Pseudomonas putida PP_3290 Universal stress protein family

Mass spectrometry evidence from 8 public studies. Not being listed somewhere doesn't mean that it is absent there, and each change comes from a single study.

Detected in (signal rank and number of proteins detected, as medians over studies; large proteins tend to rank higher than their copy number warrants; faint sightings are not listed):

cultured cells: #1200 of 2100 (7 studies, 960 to 1300)

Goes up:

engineered Pseudomonas putida KT2440 strain 2162 cells | gacA deletion vs parent strain | 19× (n=4)
cells of engineered Pseudomonas putida KT2440 strains | evolved strain LSM1 vs parental strain JE3692, both in high sugar mixture medium | 7.2× (n=4)
cells of engineered Pseudomonas putida KT2440 strains | high sugar mixture vs glucose minimal medium, evolved strain LSM1 | 3.9× (n=4)
Pseudomonas putida KT2440 engineered strain 2595 | 24 h vs 8 h in deepwell plates | 3.4× (n=3)
Pseudomonas putida KT2440 engineered strain 2595 | 48 h vs 8 h in deepwell plates | 3.4× (n=3)
Pseudomonas putida KT2440 engineered strain 2595 | 24 h vs 8 h in tubes | 6.4× (n=3)
Pseudomonas putida KT2440 engineered strain 2595 | 48 h vs 8 h in tubes | 8.8× (n=3)

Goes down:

Pseudomonas putida KT2440 strain HGL0500 cultured in M9 glucose medium | isoprenol vs no isoprenol | quantified only in 0500 no isoprenol (n=3)
Pseudomonas putida KT2440 wild-type cells carrying plasmid pTE518 | 1 g/L isoprenol vs glucose | 5.6× (n=2)
Pseudomonas putida KT2440 cells | 0.5 uM PQQ vs DMSO, start-phase culture | 1.7× (n=4)
Pseudomonas putida KT2440 cells | 50 uM PQQ vs DMSO, start-phase culture | 1.7× (n=4)